# Sus scrofa ADH5 – S-(hydroxymethyl)glutathione dehydrogenase

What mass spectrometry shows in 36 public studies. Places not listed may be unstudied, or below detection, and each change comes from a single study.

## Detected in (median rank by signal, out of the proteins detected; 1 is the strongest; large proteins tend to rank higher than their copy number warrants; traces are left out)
kidney [rank 140 of 3300 (1 study)]
liver [rank 220 of 3700 (2 studies, 140 to 300)]
caudate nucleus [rank 340 of 5100 (1 study)]
left atrium [rank 350 of 5200 (1 study)]
left ventricle [rank 360 of 5000 (1 study)]
cerebral cortex [rank 380 of 4600 (1 study)]
right atrium [rank 410 of 5200 (1 study)]
lung [rank 390 of 4200 (2 studies, 340 to 440)]
stomach pylorus [rank 330 of 3000 (1 study)]
right ventricle [rank 440 of 5000 (1 study)]
pancreas [rank 510 of 6500 (2 studies, 420 to 600)]
cecum [rank 410 of 3500 (1 study)]
oocytes [rank 300 of 1700 (1 study)]
artery [rank 330 of 2100 (1 study)]
longissimus dorsi muscle [rank 520 of 5100 (1 study)]
skeletal muscle [rank 440 of 3000 (1 study)]
lung lower lobe [rank 480 of 3200 (1 study)]
lung upper lobe [rank 480 of 2900 (1 study)]
endometrium [rank 660 of 5100 (1 study)]
lung [rank 640 of 4600 (1 study)]
heart [rank 470 of 2400 (1 study)]
pancreatic ductal organoids [rank 960 of 8300 (1 study)]
heart left ventricle [rank 530 of 2400 (2 studies, 520 to 530)]
jejunum [rank 390 of 1300 (1 study)]
peripheral blood mononuclear cells [rank 580 of 2800 (1 study)]
jejunum (Sus scrofa domesticus with Porcine epidemic diarrhea virus) [rank 420 of 1300 (1 study)]
airway leukocytes [rank 630 of 2400 (1 study)]
distal colon [rank 740 of 3200 (1 study)]
jejunum [rank 780 of 3500 (1 study)]
duodenum [rank 800 of 3500 (1 study)]
articular cartilage [rank 320 of 520 (1 study)]
heart [rank 530 of 1400 (1 study)]
ileum [rank 820 of 3300 (1 study)]
proximal colon [rank 940 of 3500 (1 study)]
stomach fundus [rank 800 of 2400 (1 study)]
fermented sausage (Sus scrofa with Lactococcus lactis) [rank 790 of 1900 (1 study)]
breast [rank 860 of 2200 (1 study)]
anterior pituitary cells [rank 1700 of 6400 (1 study)]
sperm [rank 920 of 1800 (1 study)]
granulosa cells [rank 2100 of 3700 (2 studies, 1200 to 2900)]

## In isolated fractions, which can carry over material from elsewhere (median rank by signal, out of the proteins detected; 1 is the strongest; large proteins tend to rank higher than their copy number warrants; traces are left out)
kidney, cytosol [rank 91 of 1600 (1 study)]
liver, cytosol [rank 100 of 1300 (1 study)]
liver, microsomes [rank 340 of 1600 (1 study)]
artery, decellularized extracellular matrix [rank 420 of 2400 (1 study)]
seminal plasma, extracellular vesicles [rank 420 of 1700 (2 studies, 410 to 440)]
gastric parietal cells, tubulovesicles [rank 520 of 2400 (1 study)]
gastric parietal cells, stimulation-associated vesicles [rank 560 of 2400 (1 study)]

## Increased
blood plasma of female Yorkshire pigs depleted of abundant proteins, 36 h into the experiment; abdominal sepsis with early APRV vs sham laparotomy: 4.5-fold (n=4)
longissimus dorsi muscle of small-body Lijiang pigs; 6 months vs 0 months old, small-body Lijiang pigs: 1.8-fold (n=3)

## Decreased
skeletal muscle (tibialis cranialis) of 3.5-month-old pigs; Duchenne muscular dystrophy model (DMD exon 52 deletion) vs wild type: 1.5-fold (n=3)